## Surf6, Surfeit locus protein 6 homolog in Drosophila melanogaster

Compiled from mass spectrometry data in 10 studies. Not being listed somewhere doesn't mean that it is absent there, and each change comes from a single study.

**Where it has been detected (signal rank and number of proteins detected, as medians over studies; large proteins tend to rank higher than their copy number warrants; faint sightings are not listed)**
larva: no. 2500 of 5100 (2 studies, 2200 to 2700)
prepupa: no. 3000 of 6900 (1 study)
S2R+ cells: no. 2800 of 4200 (1 study)
testis: no. 3400 of 5700 (1 study)

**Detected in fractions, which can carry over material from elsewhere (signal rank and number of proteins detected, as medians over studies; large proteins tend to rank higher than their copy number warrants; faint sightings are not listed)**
embryo, nucleus: no. 680 of 3600 (1 study)
L2-4 cells, final pellet: no. 710 of 3300 (1 study)
Kc167 cells, nucleus: no. 920 of 3600 (1 study)

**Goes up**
Virilizer knockdown vs lacZ control knockdown — Drosophila S2R+ cells — 1.5-fold (n=4)

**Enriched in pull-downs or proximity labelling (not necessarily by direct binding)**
Vasa-GFP pull-down vs GFP alone — anti-GFP pull-downs from ovaries of transgenic Drosophila melanogaster flies — quantified only in Vasa (n=3)
H2A.Z-FlagHA pull-down vs control pull-down — anti-FLAG pull-downs from Drosophila melanogaster ovaries — quantified only in H2A.Z bait (n=3)

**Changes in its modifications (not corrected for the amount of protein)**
K156 SUMOylation (diGly remnant on lysine) (Q9VDS6): 6xHis-SUMO-TR pull-down vs wild-type control pull-down — ovaries of adult Drosophila melanogaster, Ni-affinity purified and K-GG enriched — quantified only in His-SUMO (n=3)
K165 SUMOylation (diGly remnant on lysine) (Q9VDS6): 6xHis-SUMO-TR pull-down vs wild-type control pull-down — ovaries of adult Drosophila melanogaster, Ni-affinity purified and K-GG enriched — 240-fold higher (n=3)